# Candida albicans orf19.10636, Methionine aminopeptidase [A0A1D8PMP9]

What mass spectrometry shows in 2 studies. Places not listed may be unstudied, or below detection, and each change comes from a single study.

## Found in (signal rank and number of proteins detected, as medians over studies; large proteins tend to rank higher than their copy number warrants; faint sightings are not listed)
  cultured cells: no. 1400 of 3300 (1 study)
  bone marrow-derived macrophages (Mus musculus with Candida albicans): no. 4400 of 9300 (1 study)

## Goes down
  Candida albicans SC5314 cells | YNB-NAG vs YNB minimal medium | 3.8-fold (n=4)
  Candida albicans SC5314 cells | Lee medium vs YNB minimal medium | 3.5-fold (n=4)
  Candida albicans SC5314 cells | Spider medium vs YNB minimal medium | 2.1-fold (n=4)